== Aats-lys, Lysine--tRNA ligase, Drosophila melanogaster ==

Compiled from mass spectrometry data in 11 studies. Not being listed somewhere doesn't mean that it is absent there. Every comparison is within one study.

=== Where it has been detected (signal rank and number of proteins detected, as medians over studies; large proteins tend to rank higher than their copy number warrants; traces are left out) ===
* S2R+ cells  no. 200 of 4200 (1 study)
* embryo  no. 260 of 1600 (1 study)
* whole body  no. 630 of 3100 (1 study)
* S2 cells (Drosophila melanogaster with Cricket paralysis virus)  no. 420 of 1400 (1 study)
* S2 cells  no. 420 of 1400 (1 study)
* head  no. 1000 of 5300 (1 study)
* testis  no. 1100 of 5700 (1 study)
* midgut  no. 930 of 2400 (1 study)
* male accessory gland  no. 910 of 1600 (1 study)

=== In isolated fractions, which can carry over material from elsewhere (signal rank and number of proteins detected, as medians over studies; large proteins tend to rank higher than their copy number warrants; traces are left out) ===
* S2 cells, lipid droplets  no. 150 of 4100 (1 study)
* L2-4 cells, soluble nuclear extract  no. 270 of 3800 (1 study)
* L2-4 cells, chromatin  no. 340 of 3400 (1 study)
* L2-4 cells, cytoplasm  no. 490 of 3300 (1 study)
* L2-4 cells, membranes  no. 640 of 3900 (1 study)

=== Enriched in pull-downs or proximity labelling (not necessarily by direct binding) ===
* UV crosslinked vs non-crosslinked — oligo-dT polyA+ RNA pull-downs from Drosophila S2 cells — quantified only in UV (n=3)
* formaldehyde crosslinked vs non-crosslinked — oligo-dT polyA+ RNA pull-downs from Drosophila S2 cells — 6x (n=3)